Rps6ka3, Ribosomal protein S6 kinase, Rattus norvegicus

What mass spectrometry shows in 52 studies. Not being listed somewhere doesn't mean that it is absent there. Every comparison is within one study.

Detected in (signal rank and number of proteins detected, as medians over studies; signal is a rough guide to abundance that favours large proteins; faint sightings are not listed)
neurointermediate lobe of pituitary  #800 of 7400 (2 studies, 700 to 910)
INS-1E cells  #870 of 6300 (2 studies, 680 to 1100)
biotube graft  #510 of 1600 (1 study)
kidney  #1200 of 7300 (3 studies, 940 to 1600)
INS-1 cells  #1100 of 5000 (1 study)
trigeminal ganglion  #1200 of 4800 (1 study)
cultured neuronal cells  #1400 of 6300 (1 study)
lung  #1600 of 7600 (2 studies, 1400 to 1800)
thymus  #1200 of 3800 (1 study)
left atrium  #1500 of 5600 (1 study)
right atrium  #1500 of 5700 (1 study)
NR8383 cells  #1600 of 6000 (1 study)
R28 cells  #1400 of 4200 (1 study)
urine  #930 of 1900 (1 study)
cardiomyocytes  #1400 of 4000 (3 studies, 990 to 2300)
right ventricle  #1600 of 5300 (1 study)
Sertoli cells  #1500 of 4400 (1 study)
cardiac fibroblasts  #1200 of 2800 (1 study)
left ventricle  #1700 of 5400 (1 study)
submandibular gland  #1700 of 4700 (1 study)
primitive heart tube  #2100 of 7100 (1 study)
astrocytes  #1500 of 3700 (1 study)
colon  #1100 of 1800 (1 study)
heart left ventricle  #1600 of 3400 (3 studies, 1100 to 1700)
heart primordium  #2400 of 7200 (1 study)
oligodendrocyte precursor cells  #1700 of 3400 (1 study)
PC12 cells  #1800 of 3700 (2 studies, 1300 to 2200)
kidney tubules  #2300 of 5900 (1 study)
ovary  #1500 of 2400 (1 study)
skeletal muscle  #1800 of 3400 (1 study)
heart  #2000 of 4500 (6 studies, 820 to 2600)
cardiomyocyte-neuron co-culture  #1500 of 2500 (1 study)
cerebellar white matter  #2300 of 4900 (1 study)
spermatids  #2200 of 4200 (1 study)
glomerulus  #2600 of 6200 (1 study)
spermatocytes  #2200 of 4300 (1 study)
cortical neurons  #2400 of 4700 (1 study)
spinal cord  #2900 of 6700 (2 studies, 2900 to 3000)
prostate  #2200 of 3900 (1 study)
testis  #2500 of 4400 (2 studies, 2100 to 2900)
hippocampus  #3400 of 8000 (3 studies, 2000 to 4300)
cerebral cortex  #2400 of 3900 (1 study)
bone marrow mesenchymal stromal cells  #3500 of 7300 (1 study)
cerebellum molecular layer  #3000 of 5100 (1 study)
brain  #3500 of 5400 (2 studies, 1600 to 5400)

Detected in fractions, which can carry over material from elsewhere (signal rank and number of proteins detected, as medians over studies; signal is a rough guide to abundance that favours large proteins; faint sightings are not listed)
cultured neuronal cells, culture medium  #120 of 2900 (1 study)
INS-1E cells, cytoplasm  #460 of 6800 (1 study)
L6 myoblasts, membranes  #570 of 6200 (1 study)

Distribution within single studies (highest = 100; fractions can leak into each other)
kidney 100, lung 78, skeletal muscle 73, testis 41
fractions of INS-1E cells: cytoplasm 100, whole 29, nucleus 5, membranes 2

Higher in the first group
angiotumoroid (tumor cells plus microvascular fragments) vs microvascular fragment spheroid, in angiotumoroids of primary rat breast tumor cells co-cultured with adipose-derived microvascular fragments in low-attachment culture vs spheroids of rat adipose-derived microvascular fragments grown in low-attachment culture: 1.7-fold (n=4)

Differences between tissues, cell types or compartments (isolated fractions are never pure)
cytoplasm vs total lysate, in Rattus norvegicus INS-1E cells: 2.7-fold higher (n=3)
membrane fraction vs total lysate, in Rattus norvegicus INS-1E cells: 19-fold lower (n=3)
nucleus vs total lysate, in Rattus norvegicus INS-1E cells: 5.6-fold lower (n=3)
testis vs kidney, in Rattus norvegicus: 2.4-fold lower (n=4)

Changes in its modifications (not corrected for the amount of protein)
S415 phosphorylation (D3Z8E0): hyperosmotic stress vs untreated, in differentiated rat L6 myotubes: 4.4-fold higher (n=3)